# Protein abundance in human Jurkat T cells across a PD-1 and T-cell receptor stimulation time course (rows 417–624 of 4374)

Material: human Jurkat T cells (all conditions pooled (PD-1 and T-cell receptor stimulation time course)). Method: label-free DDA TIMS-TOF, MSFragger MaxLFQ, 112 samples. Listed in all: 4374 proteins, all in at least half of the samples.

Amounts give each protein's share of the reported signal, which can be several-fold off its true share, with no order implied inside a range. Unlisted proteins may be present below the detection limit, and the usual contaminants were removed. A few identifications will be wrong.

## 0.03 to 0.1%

- AARS1
- ACAT1
- ACO2
- ADAR
- ADSS2
- AHCYL1
- AKR1A1
- AKR1B1
- ANP32E
- APEX1
- API5
- ARL1
- ARPC1B
- ATP1A1
- ATP1B3
- ATP5PD
- BCAS2
- CACTIN
- CAD
- CAP1
- CAPN1
- CAPZA1
- CBX5
- CCDC86
- CDC37
- CDC42
- CDC5L
- CDK5RAP3
- CELF2
- CEP85
- CHMP2B
- CHMP5
- CNBP
- CNOT11
- COMMD3
- COPB1
- COX5A
- CS
- CSNK2A1
- CSTB
- CYB5R3
- DARS1
- DAZAP1
- DBN1
- DCAF1
- DCTN2
- DDX18
- DDX39A
- DDX3X
- DNAJB1
- DNAJC7
- DOCK2
- DPP3
- DPYD
- DPYSL2
- DYNC1LI2
- EBNA1BP2
- ECHS1
- EDC4
- EDF1
- EIF1AX
- EIF2B1
- EIF3A
- EIF3B
- EIF3I
- EIF3J
- EIF3L
- ELOVL5
- ENO2
- ETF1
- EWSR1
- EZR
- FBL
- FDPS
- FH
- FKBP1A
- G3BP2
- G6PD
- GANAB
- GARS1
- GART
- GLRX
- GMPS
- GNAI2
- GRB2
- H1-2
- HCFC1
- HDGF
- HNRNPUL1
- HPRT1
- HSPH1
- HTATSF1
- IDH3A
- INTS3
- IPO5
- KARS1
- LAP3
- LGALS1
- LIMD2
- LMAN2
- LMNB2
- LRRC59
- LUC7L
- LUC7L2
- LUC7L3
- MAP2K2
- MARS1
- MCM2
- MCM3
- MCM4
- MCM5
- ME2
- MYG1
- NAA10
- NACA2
- NARS1
- NPM3
- NSUN2
- NUDT21
- NUDT5
- NUP93
- PAFAH1B3
- PARP1
- PDIA4
- PHF5A
- PLCG1
- POLR1A
- POTEI
- PPP1CB
- PRDX2
- PRMT1
- PRMT5
- PRPS2
- PRPSAP2
- PSAT1
- PSMA4
- PSMA5
- PSMB5
- PSMC1
- PSMC4
- PSMC5
- PSMD10
- PSMD13
- PSME3
- PTCD3
- PTPRC
- PUF60
- RAB14
- RAB6A
- RANGAP1
- RAP1B
- RB1
- RBM14
- RBM39
- RNASEH2A
- RNPS1
- RPA1
- RPL18A
- RPL29
- RPL30
- RPL36AL
- RPLP1
- RPN1
- RPS26
- RPS28
- RPS6
- RRM2
- RTCB
- RTRAF
- RUNX1
- SAR1A
- SARNP
- SEPTIN11
- SF3B5
- SLC3A2
- SMARCC1
- SND1
- SNRNP70
- SNRPA
- SNRPA1
- SRRM1
- SRRM2
- SRRT
- SRSF9
- SSRP1
- STK26
- TARS1
- TFRC
- TLN1
- TOMM22
- TPR
- TRMT112
- TSN
- TUBA1A
- TUFM
- TXNRD1
- TYMS
- UBE2N
- UBE2S
- UBQLN1
- UFL1
- UQCRC1
- USP7
- VAPA
- YARS1
- YBX3
- YTHDF2
- ZNF207